# Os05g0179800, Os05g0179800 protein, Oryza sativa

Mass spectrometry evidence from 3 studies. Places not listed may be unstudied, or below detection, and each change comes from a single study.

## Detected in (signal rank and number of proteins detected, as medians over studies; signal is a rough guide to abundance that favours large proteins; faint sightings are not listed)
* seed; rank 1600 of 6000 (1 study)
* leaf; rank 4500 of 7500 (3 studies, 3200 to 4600)

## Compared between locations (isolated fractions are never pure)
* Oryza sativa; seed vs leaf: 4.1x higher (n=3)